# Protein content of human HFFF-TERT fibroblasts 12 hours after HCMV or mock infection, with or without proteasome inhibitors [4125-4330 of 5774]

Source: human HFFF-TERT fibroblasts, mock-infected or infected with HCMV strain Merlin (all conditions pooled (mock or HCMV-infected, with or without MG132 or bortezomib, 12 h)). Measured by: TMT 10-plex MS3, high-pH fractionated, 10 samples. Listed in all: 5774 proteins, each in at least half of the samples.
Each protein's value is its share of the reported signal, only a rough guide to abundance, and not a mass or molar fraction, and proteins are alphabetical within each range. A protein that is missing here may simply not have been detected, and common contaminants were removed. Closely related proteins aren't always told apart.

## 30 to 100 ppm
{"Gene": "ABCB10", "Description": "ATP-binding cassette sub-family B member 10, mitochondrial", "Organism": "Homo sapiens"}
{"Gene": "ACBD6", "Description": "Acyl-CoA-binding domain-containing protein 6", "Organism": "Homo sapiens"}
{"Gene": "ALG11", "Description": "GDP-Man:Man(3)GlcNAc(2)-PP-Dol alpha-1,2-mannosyltransferase", "Organism": "Homo sapiens"}
{"Gene": "ANAPC13", "Description": "Anaphase-promoting complex subunit 13", "Organism": "Homo sapiens"}
{"Gene": "ANAPC2", "Description": "Anaphase-promoting complex subunit 2", "Organism": "Homo sapiens"}
{"Gene": "ANGEL2", "Description": "Protein angel homolog 2", "Organism": "Homo sapiens"}
{"Gene": "ANGPT1", "Description": "Angiopoietin-1", "Organism": "Homo sapiens"}
{"Gene": "AP1S2", "Description": "AP-1 complex subunit sigma-2", "Organism": "Homo sapiens"}
{"Gene": "APBA2", "Description": "Amyloid-beta A4 precursor protein-binding family A member 2", "Organism": "Homo sapiens"}
{"Gene": "ARMC6", "Description": "Armadillo repeat-containing protein 6", "Organism": "Homo sapiens"}
{"Gene": "ARMC9", "Description": "LisH domain-containing protein ARMC9", "Organism": "Homo sapiens"}
{"Gene": "ATF2", "Description": "Cyclic AMP-dependent transcription factor ATF-2", "Organism": "Homo sapiens"}
{"Gene": "ATG12", "Description": "Ubiquitin-like protein ATG12", "Organism": "Homo sapiens"}
{"Gene": "ATL1", "Description": "Atlastin-1", "Organism": "Homo sapiens"}
{"Gene": "ATP7A", "Description": "Copper-transporting ATPase 1", "Organism": "Homo sapiens"}
{"Gene": "ATP9A", "Description": "Probable phospholipid-transporting ATPase IIA", "Organism": "Homo sapiens"}
{"Gene": "B2M", "Description": "Beta-2-microglobulin", "Organism": "Homo sapiens"}
{"Gene": "BRAT1", "Description": "Integrator complex assembly factor BRAT1", "Organism": "Homo sapiens"}
{"Gene": "BRD3", "Description": "Bromodomain-containing protein 3", "Organism": "Homo sapiens"}
{"Gene": "BRMS1L", "Description": "Breast cancer metastasis-suppressor 1-like protein", "Organism": "Homo sapiens"}
{"Gene": "BTN2A1", "Description": "Butyrophilin subfamily 2 member A1", "Organism": "Homo sapiens"}
{"Gene": "C1orf50", "Description": "Uncharacterized protein C1orf50", "Organism": "Homo sapiens"}
{"Gene": "CABIN1", "Description": "Calcineurin-binding protein cabin-1", "Organism": "Homo sapiens"}
{"Gene": "CCDC186", "Description": "Coiled-coil domain-containing protein 186", "Organism": "Homo sapiens"}
{"Gene": "CCDC50", "Description": "Coiled-coil domain-containing protein 50", "Organism": "Homo sapiens"}
{"Gene": "CCDC97", "Description": "Coiled-coil domain-containing protein 97", "Organism": "Homo sapiens"}
{"Gene": "CCNDBP1", "Description": "Cyclin-D1-binding protein 1", "Organism": "Homo sapiens"}
{"Gene": "CCNK", "Description": "Cyclin-K", "Organism": "Homo sapiens"}
{"Gene": "CDC42EP1", "Description": "Cdc42 effector protein 1", "Organism": "Homo sapiens"}
{"Gene": "CDK7", "Description": "Cyclin-dependent kinase 7", "Organism": "Homo sapiens"}
{"Gene": "CEP290", "Description": "Centrosomal protein of 290 kDa", "Organism": "Homo sapiens"}
{"Gene": "CEP41", "Description": "Centrosomal protein of 41 kDa", "Organism": "Homo sapiens"}
{"Gene": "CES2", "Description": "Cocaine esterase", "Organism": "Homo sapiens"}
{"Gene": "CHD1", "Description": "Chromodomain-helicase-DNA-binding protein 1", "Organism": "Homo sapiens"}
{"Gene": "CHMP4C", "Description": "Charged multivesicular body protein 4c", "Organism": "Homo sapiens"}
{"Gene": "CLPTM1", "Description": "Putative lipid scramblase CLPTM1", "Organism": "Homo sapiens"}
{"Gene": "CLTA", "Description": "Clathrin light chain A", "Organism": "Homo sapiens"}
{"Gene": "CNOT2", "Description": "CCR4-NOT transcription complex subunit 2", "Organism": "Homo sapiens"}
{"Gene": "CNOT9", "Description": "CCR4-NOT transcription complex subunit 9", "Organism": "Homo sapiens"}
{"Gene": "CNPY4", "Description": "Protein canopy homolog 4", "Organism": "Homo sapiens"}
{"Gene": "CNST", "Description": "Consortin", "Organism": "Homo sapiens"}
{"Gene": "COPZ2", "Description": "Coatomer subunit zeta-2", "Organism": "Homo sapiens"}
{"Gene": "COQ3", "Description": "Ubiquinone biosynthesis O-methyltransferase, mitochondrial", "Organism": "Homo sapiens"}
{"Gene": "CPQ", "Description": "Carboxypeptidase Q", "Organism": "Homo sapiens"}
{"Gene": "CRELD1", "Description": "Protein disulfide isomerase CRELD1", "Organism": "Homo sapiens"}
{"Gene": "CROCC", "Description": "Rootletin", "Organism": "Homo sapiens"}
{"Gene": "CSNK1A1", "Description": "Casein kinase I isoform alpha", "Organism": "Homo sapiens"}
{"Gene": "DCUN1D4", "Description": "DCN1-like protein 4", "Organism": "Homo sapiens"}
{"Gene": "DHX34", "Description": "Probable ATP-dependent RNA helicase DHX34", "Organism": "Homo sapiens"}
{"Gene": "DIP2C", "Description": "Disco-interacting protein 2 homolog C", "Organism": "Homo sapiens"}
{"Gene": "DIPK1A", "Description": "Divergent protein kinase domain 1A", "Organism": "Homo sapiens"}
{"Gene": "DNAJB6", "Description": "DnaJ homolog subfamily B member 6", "Organism": "Homo sapiens"}
{"Gene": "DNAJC16", "Description": "DnaJ homolog subfamily C member 16", "Organism": "Homo sapiens"}
{"Gene": "DNPH1", "Description": "5-hydroxymethyl-dUMP N-hydrolase", "Organism": "Homo sapiens"}
{"Gene": "DNTTIP1", "Description": "Deoxynucleotidyltransferase terminal-interacting protein 1", "Organism": "Homo sapiens"}
{"Gene": "EED", "Description": "Polycomb protein EED", "Organism": "Homo sapiens"}
{"Gene": "EIF4E2", "Description": "Eukaryotic translation initiation factor 4E type 2", "Organism": "Homo sapiens"}
{"Gene": "ELMO1", "Description": "Engulfment and cell motility protein 1", "Organism": "Homo sapiens"}
{"Gene": "EURL", "Description": "Protein EURL homolog", "Organism": "Homo sapiens"}
{"Gene": "FAM204A", "Description": "Protein FAM204A", "Organism": "Homo sapiens"}
{"Gene": "FBXO11", "Description": "F-box only protein 11", "Organism": "Homo sapiens"}
{"Gene": "FIGNL1", "Description": "Fidgetin-like protein 1", "Organism": "Homo sapiens"}
{"Gene": "FOS", "Description": "Protein c-Fos", "Organism": "Homo sapiens"}
{"Gene": "FOXC1", "Description": "Forkhead box protein C1", "Organism": "Homo sapiens"}
{"Gene": "FTSJ1", "Description": "tRNA (cytidine(32)/guanosine(34)-2'-O)-methyltransferase", "Organism": "Homo sapiens"}
{"Gene": "GEMIN4", "Description": "Gem-associated protein 4", "Organism": "Homo sapiens"}
{"Gene": "GGA1", "Description": "ADP-ribosylation factor-binding protein GGA1", "Organism": "Homo sapiens"}
{"Gene": "GID8", "Description": "Glucose-induced degradation protein 8 homolog", "Organism": "Homo sapiens"}
{"Gene": "GNAO1", "Description": "Guanine nucleotide-binding protein G(o) subunit alpha", "Organism": "Homo sapiens"}
{"Gene": "GON4L", "Description": "GON-4-like protein", "Organism": "Homo sapiens"}
{"Gene": "GPATCH1", "Description": "G patch domain-containing protein 1", "Organism": "Homo sapiens"}
{"Gene": "GSE1", "Description": "Genetic suppressor element 1", "Organism": "Homo sapiens"}
{"Gene": "GTF2IRD2B", "Description": "General transcription factor II-I repeat domain-containing protein 2B", "Organism": "Homo sapiens"}
{"Gene": "H3-3A", "Description": "Histone H3.3", "Organism": "Homo sapiens"}
{"Gene": "H6PD", "Description": "GDH/6PGL endoplasmic bifunctional protein", "Organism": "Homo sapiens"}
{"Gene": "HDDC2", "Description": "5'-deoxynucleotidase HDDC2", "Organism": "Homo sapiens"}
{"Gene": "HDHD2", "Description": "Haloacid dehalogenase-like hydrolase domain-containing protein 2", "Organism": "Homo sapiens"}
{"Gene": "HEMK2", "Description": "Methyltransferase HEMK2", "Organism": "Homo sapiens"}
{"Gene": "HMG20B", "Description": "SWI/SNF-related matrix-associated actin-dependent regulator of chromatin subfamily E member 1-related", "Organism": "Homo sapiens"}
{"Gene": "HOMER3", "Description": "Homer protein homolog 3", "Organism": "Homo sapiens"}
{"Gene": "IFRD2", "Description": "Interferon-related developmental regulator 2", "Organism": "Homo sapiens"}
{"Gene": "IFT52", "Description": "Intraflagellar transport protein 52 homolog", "Organism": "Homo sapiens"}
{"Gene": "IFT81", "Description": "Intraflagellar transport protein 81 homolog", "Organism": "Homo sapiens"}
{"Gene": "IRAK4", "Description": "Interleukin-1 receptor-associated kinase 4", "Organism": "Homo sapiens"}
{"Gene": "ITGA4", "Description": "Integrin alpha-4", "Organism": "Homo sapiens"}
{"Gene": "ITPK1", "Description": "Inositol-tetrakisphosphate 1-kinase", "Organism": "Homo sapiens"}
{"Gene": "ITPRIPL2", "Description": "Inositol 1,4,5-trisphosphate receptor-interacting protein-like 2", "Organism": "Homo sapiens"}
{"Gene": "ITSN2", "Description": "Intersectin-2", "Organism": "Homo sapiens"}
{"Gene": "JAM3", "Description": "Junctional adhesion molecule C", "Organism": "Homo sapiens"}
{"Gene": "KCTD18", "Description": "BTB/POZ domain-containing protein KCTD18", "Organism": "Homo sapiens"}
{"Gene": "KCTD5", "Description": "BTB/POZ domain-containing protein KCTD5", "Organism": "Homo sapiens"}
{"Gene": "KDM5C", "Description": "Lysine-specific demethylase 5C", "Organism": "Homo sapiens"}
{"Gene": "KIF2C", "Description": "Kinesin-like protein KIF2C", "Organism": "Homo sapiens"}
{"Gene": "KSR1", "Description": "Kinase suppressor of Ras 1", "Organism": "Homo sapiens"}
{"Gene": "LAMA4", "Description": "Laminin subunit alpha-4", "Organism": "Homo sapiens"}
{"Gene": "LLGL1", "Description": "Lethal(2) giant larvae protein homolog 1", "Organism": "Homo sapiens"}
{"Gene": "MAP1LC3B", "Description": "Microtubule-associated protein 1 light chain 3 beta", "Organism": "Homo sapiens"}
{"Gene": "MAP3K7", "Description": "Mitogen-activated protein kinase kinase kinase 7", "Organism": "Homo sapiens"}
{"Gene": "MAPRE3", "Description": "Microtubule-associated protein RP/EB family member 3", "Organism": "Homo sapiens"}
{"Gene": "MCL1", "Description": "Induced myeloid leukemia cell differentiation protein Mcl-1", "Organism": "Homo sapiens"}
{"Gene": "MED13L", "Description": "Mediator of RNA polymerase II transcription subunit 13-like", "Organism": "Homo sapiens"}
{"Gene": "MFN2", "Description": "Mitofusin-2", "Organism": "Homo sapiens"}
{"Gene": "MIX23", "Description": "Protein MIX23", "Organism": "Homo sapiens"}
{"Gene": "MLPH", "Description": "Melanophilin", "Organism": "Homo sapiens"}
{"Gene": "MLST8", "Description": "Target of rapamycin complex subunit LST8", "Organism": "Homo sapiens"}
{"Gene": "MTA3", "Description": "Metastasis-associated protein MTA3", "Organism": "Homo sapiens"}
{"Gene": "MTMR3", "Description": "Phosphatidylinositol-3,5-bisphosphate 3-phosphatase MTMR3", "Organism": "Homo sapiens"}
{"Gene": "MUC16", "Description": "Mucin-16", "Organism": "Homo sapiens"}
{"Gene": "MX2", "Description": "Interferon-induced GTP-binding protein Mx2", "Organism": "Homo sapiens"}
{"Gene": "NABP2", "Description": "SOSS complex subunit B1", "Organism": "Homo sapiens"}
{"Gene": "NAF1", "Description": "H/ACA ribonucleoprotein complex non-core subunit NAF1", "Organism": "Homo sapiens"}
{"Gene": "NAXD", "Description": "ATP-dependent (S)-NAD(P)H-hydrate dehydratase", "Organism": "Homo sapiens"}
{"Gene": "NCAPD3", "Description": "Condensin-2 complex subunit D3", "Organism": "Homo sapiens"}
{"Gene": "NCKIPSD", "Description": "NCK-interacting protein with SH3 domain", "Organism": "Homo sapiens"}
{"Gene": "NCOA3", "Description": "Nuclear receptor coactivator 3", "Organism": "Homo sapiens"}
{"Gene": "NDUFA11", "Description": "NADH dehydrogenase [ubiquinone] 1 alpha subcomplex subunit 11", "Organism": "Homo sapiens"}
{"Gene": "NDUFA5", "Description": "NADH dehydrogenase [ubiquinone] 1 alpha subcomplex subunit 5", "Organism": "Homo sapiens"}
{"Gene": "NDUFS6", "Description": "NADH dehydrogenase [ubiquinone] iron-sulfur protein 6, mitochondrial", "Organism": "Homo sapiens"}
{"Gene": "NEDD1", "Description": "Protein NEDD1", "Organism": "Homo sapiens"}
{"Gene": "NEGR1", "Description": "Neuronal growth regulator 1", "Organism": "Homo sapiens"}
{"Gene": "NKTR", "Description": "NK-tumor recognition protein", "Organism": "Homo sapiens"}
{"Gene": "NPR2", "Description": "Atrial natriuretic peptide receptor 2", "Organism": "Homo sapiens"}
{"Gene": "NSFL1C", "Description": "NSFL1 cofactor p47", "Organism": "Homo sapiens"}
{"Gene": "NUP35", "Description": "Nucleoporin NUP35", "Organism": "Homo sapiens"}
{"Gene": "NXT1", "Description": "NTF2-related export protein 1", "Organism": "Homo sapiens"}
{"Gene": "ODF2", "Description": "Outer dense fiber protein 2", "Organism": "Homo sapiens"}
{"Gene": "OGFR", "Description": "Opioid growth factor receptor", "Organism": "Homo sapiens"}
{"Gene": "OSBP2", "Description": "Oxysterol-binding protein 2", "Organism": "Homo sapiens"}
{"Gene": "PARG", "Description": "Poly(ADP-ribose) glycohydrolase", "Organism": "Homo sapiens"}
{"Gene": "PDXP", "Description": "Chronophin", "Organism": "Homo sapiens"}
{"Gene": "PIK3CD", "Description": "Phosphatidylinositol 4,5-bisphosphate 3-kinase catalytic subunit delta isoform", "Organism": "Homo sapiens"}
{"Gene": "PIK3R2", "Description": "Phosphatidylinositol 3-kinase regulatory subunit beta", "Organism": "Homo sapiens"}
{"Gene": "PIP4K2C", "Description": "Phosphatidylinositol 5-phosphate 4-kinase type-2 gamma", "Organism": "Homo sapiens"}
{"Gene": "PNPLA8", "Description": "Calcium-independent phospholipase A2-gamma", "Organism": "Homo sapiens"}
{"Gene": "POLI", "Description": "DNA polymerase iota", "Organism": "Homo sapiens"}
{"Gene": "PPIF", "Description": "Peptidyl-prolyl cis-trans isomerase F, mitochondrial", "Organism": "Homo sapiens"}
{"Gene": "PPM1A", "Description": "Protein phosphatase 1A", "Organism": "Homo sapiens"}
{"Gene": "PPP4R2", "Description": "Serine/threonine-protein phosphatase 4 regulatory subunit 2", "Organism": "Homo sapiens"}
{"Gene": "PPP6R1", "Description": "Serine/threonine-protein phosphatase 6 regulatory subunit 1", "Organism": "Homo sapiens"}
{"Gene": "PTPRM", "Description": "Receptor-type tyrosine-protein phosphatase mu", "Organism": "Homo sapiens"}
{"Gene": "RAB11FIP1", "Description": "Rab11 family-interacting protein 1", "Organism": "Homo sapiens"}
{"Gene": "RAB2A", "Description": "Ras-related protein Rab-2A", "Organism": "Homo sapiens"}
{"Gene": "RASA2", "Description": "Ras GTPase-activating protein 2", "Organism": "Homo sapiens"}
{"Gene": "RASSF1", "Description": "Ras association domain-containing protein 1", "Organism": "Homo sapiens"}
{"Gene": "RBKS", "Description": "Ribokinase", "Organism": "Homo sapiens"}
{"Gene": "RCC1L", "Description": "RCC1-like G exchanging factor-like protein", "Organism": "Homo sapiens"}
{"Gene": "RIOK3", "Description": "Serine/threonine-protein kinase RIO3", "Organism": "Homo sapiens"}
{"Gene": "RNF214", "Description": "RING finger protein 214", "Organism": "Homo sapiens"}
{"Gene": "RRM2B", "Description": "Ribonucleoside-diphosphate reductase subunit M2 B", "Organism": "Homo sapiens"}
{"Gene": "RRP7A", "Description": "Ribosomal RNA-processing protein 7 homolog A", "Organism": "Homo sapiens"}
{"Gene": "SAMD4A", "Description": "Protein Smaug homolog 1", "Organism": "Homo sapiens"}
{"Gene": "SAP30", "Description": "Histone deacetylase complex subunit SAP30", "Organism": "Homo sapiens"}
{"Gene": "SCOC", "Description": "Short coiled-coil protein", "Organism": "Homo sapiens"}
{"Gene": "SEPTIN4", "Description": "Septin-4", "Organism": "Homo sapiens"}
{"Gene": "SETD1B", "Description": "Histone-lysine N-methyltransferase SETD1B", "Organism": "Homo sapiens"}
{"Gene": "SHFL", "Description": "Shiftless antiviral inhibitor of ribosomal frameshifting protein", "Organism": "Homo sapiens"}
{"Gene": "SLC1A5", "Description": "Neutral amino acid transporter B(0)", "Organism": "Homo sapiens"}
{"Gene": "SLC4A1AP", "Description": "Kanadaptin", "Organism": "Homo sapiens"}
{"Gene": "SLMAP", "Description": "Sarcolemmal membrane-associated protein", "Organism": "Homo sapiens"}
{"Gene": "SMOX", "Description": "Spermine oxidase", "Organism": "Homo sapiens"}
{"Gene": "SNX17", "Description": "Sorting nexin-17", "Organism": "Homo sapiens"}
{"Gene": "SNX27", "Description": "Sorting nexin-27", "Organism": "Homo sapiens"}
{"Gene": "SSH2", "Description": "Protein phosphatase Slingshot homolog 2", "Organism": "Homo sapiens"}
{"Gene": "STARD3", "Description": "StAR-related lipid transfer protein 3", "Organism": "Homo sapiens"}
{"Gene": "STX7", "Description": "Syntaxin-7", "Organism": "Homo sapiens"}
{"Gene": "STXBP5", "Description": "Syntaxin-binding protein 5", "Organism": "Homo sapiens"}
{"Gene": "SYNPO2", "Description": "Synaptopodin-2", "Organism": "Homo sapiens"}
{"Gene": "SYT11", "Description": "Synaptotagmin-11", "Organism": "Homo sapiens"}
{"Gene": "TADA3", "Description": "Transcriptional adapter 3", "Organism": "Homo sapiens"}
{"Gene": "TAF1", "Description": "Transcription initiation factor TFIID subunit 1", "Organism": "Homo sapiens"}
{"Gene": "TBC1D8", "Description": "TBC1 domain family member 8", "Organism": "Homo sapiens"}
{"Gene": "TBC1D9", "Description": "TBC1 domain family member 9", "Organism": "Homo sapiens"}
{"Gene": "TBC1D9B", "Description": "TBC1 domain family member 9B", "Organism": "Homo sapiens"}
{"Gene": "TCEA1", "Description": "Transcription elongation factor A protein 1", "Organism": "Homo sapiens"}
{"Gene": "TLE3", "Description": "Transducin-like enhancer protein 3", "Organism": "Homo sapiens"}
{"Gene": "TMEM109", "Description": "Voltage-gated monoatomic cation channel TMEM109", "Organism": "Homo sapiens"}
{"Gene": "TNFAIP3", "Description": "Tumor necrosis factor alpha-induced protein 3", "Organism": "Homo sapiens"}
{"Gene": "TPRKB", "Description": "EKC/KEOPS complex subunit TPRKB", "Organism": "Homo sapiens"}
{"Gene": "TRAPPC9", "Description": "Trafficking protein particle complex subunit 9", "Organism": "Homo sapiens"}
{"Gene": "TRIM2", "Description": "Tripartite motif-containing protein 2", "Organism": "Homo sapiens"}
{"Gene": "TRIM56", "Description": "E3 ubiquitin-protein ligase TRIM56", "Organism": "Homo sapiens"}
{"Gene": "TRMT1L", "Description": "tRNA (guanine(27)-N(2))-dimethyltransferase", "Organism": "Homo sapiens"}
{"Gene": "TRS1", "Description": "Protein TRS1", "Organism": "Human cytomegalovirus"}
{"Gene": "TTC12", "Description": "Tetratricopeptide repeat protein 12", "Organism": "Homo sapiens"}
{"Gene": "TTC3", "Description": "E3 ubiquitin-protein ligase TTC3", "Organism": "Homo sapiens"}
{"Gene": "TTF2", "Description": "Transcription termination factor 2", "Organism": "Homo sapiens"}
{"Gene": "TUT4", "Description": "Terminal uridylyltransferase 4", "Organism": "Homo sapiens"}
{"Gene": "TXNL4A", "Description": "Thioredoxin-like protein 4A", "Organism": "Homo sapiens"}
{"Gene": "UBE2M", "Description": "NEDD8-conjugating enzyme Ubc12", "Organism": "Homo sapiens"}
{"Gene": "UBQLN2", "Description": "Ubiquilin-2", "Organism": "Homo sapiens"}
{"Gene": "URGCP", "Description": "Up-regulator of cell proliferation", "Organism": "Homo sapiens"}
{"Gene": "UXS1", "Description": "UDP-glucuronic acid decarboxylase 1", "Organism": "Homo sapiens"}
{"Gene": "VDR", "Description": "Vitamin D3 receptor", "Organism": "Homo sapiens"}
{"Gene": "VKORC1L1", "Description": "Vitamin K epoxide reductase complex subunit 1-like protein 1", "Organism": "Homo sapiens"}
{"Gene": "VPS25", "Description": "Vacuolar protein-sorting-associated protein 25", "Organism": "Homo sapiens"}
{"Gene": "VPS26C", "Description": "Vacuolar protein sorting-associated protein 26C", "Organism": "Homo sapiens"}
{"Gene": "WASF1", "Description": "Actin-binding protein WASF1", "Organism": "Homo sapiens"}
{"Gene": "WBP11", "Description": "WW domain-binding protein 11", "Organism": "Homo sapiens"}
{"Gene": "WDR13", "Description": "WD repeat-containing protein 13", "Organism": "Homo sapiens"}
{"Gene": "WDR45B", "Description": "WD repeat domain phosphoinositide-interacting protein 3", "Organism": "Homo sapiens"}
{"Gene": "XPO4", "Description": "Exportin-4", "Organism": "Homo sapiens"}
{"Gene": "ZC3H11A", "Description": "Zinc finger CCCH domain-containing protein 11A", "Organism": "Homo sapiens"}
{"Gene": "ZMYM1", "Description": "Zinc finger MYM-type protein 1", "Organism": "Homo sapiens"}
{"Gene": "ZMYND11", "Description": "Zinc finger MYND domain-containing protein 11", "Organism": "Homo sapiens"}
{"Gene": "ZNF512", "Description": "Zinc finger protein 512", "Organism": "Homo sapiens"}
{"Gene": "ZNG1A", "Description": "Zinc-regulated GTPase metalloprotein activator 1A", "Organism": "Homo sapiens"}